# GBA1 E326K versus wild-type human iPSC-derived microglia: positive-mode lipid panel

Human iPSC-derived microglia-like cells carrying the GBA1 E326K variant were compared with unedited cells using a targeted positive-mode LC-MS/MS lipid panel on whole-cell extracts. E326K is a Parkinson's disease risk variant that lowers lysosomal glucocerebrosidase activity by weakening the enzyme's binding to LIMP2, its transport receptor to the lysosome. Unlike severe GBA1 mutations, it is not associated with Gaucher disease.

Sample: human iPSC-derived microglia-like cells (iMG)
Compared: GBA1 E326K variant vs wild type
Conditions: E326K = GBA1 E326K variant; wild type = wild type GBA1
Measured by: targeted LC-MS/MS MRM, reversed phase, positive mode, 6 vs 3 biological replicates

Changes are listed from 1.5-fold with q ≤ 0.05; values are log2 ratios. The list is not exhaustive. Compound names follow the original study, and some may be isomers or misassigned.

Of 56 compounds tested, none was higher and 3 lower in “E326K” than in “wild type”.

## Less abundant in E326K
compound,log2_fold_change,same_direction_in
SM 18:1;O2/24:1,-1.2,6/6
PE 36:1,-1.0,6/6
PE 36:2,-1.0,6/6

Only decreases reached significance: sphingomyelin 18:1;O2/24:1 and the oleate-rich phosphatidylethanolamines PE 36:1 and PE 36:2. Edited lines derive from single clones, so clone-specific effects cannot be excluded.